Polyunsaturated fatty acid (12S)/(13S)-lipoxygenase, epidermal-type (Alox12e) in Mus musculus

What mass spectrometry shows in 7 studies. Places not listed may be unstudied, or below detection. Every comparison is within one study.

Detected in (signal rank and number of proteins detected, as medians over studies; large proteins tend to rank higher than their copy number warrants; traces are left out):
- paw skin — no. 1500 of 6900 (2 studies, 870 to 2100)
- cortical thymic epithelial cells — no. 1200 of 2900 (1 study)
- skin — no. 2200 of 5400 (2 studies, 930 to 3600)
- saliva — no. 1600 of 2700 (1 study)

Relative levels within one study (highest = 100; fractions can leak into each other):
- paw skin 100

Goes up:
- cligosiban vs vehicle gel, both with imiquimod — back skin of adult mice — 2.8× (n=6)
- anti-IL-17RA antibody vs vehicle gel, both with imiquimod — back skin of adult mice — 2.3× (n=6)

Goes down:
- imiquimod with vehicle gel vs vehicle gel only — back skin of adult mice — 4.5× (n=6)

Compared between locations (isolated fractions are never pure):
- cTECs vs mTECs — Mus musculus — 2.4× lower (n=3)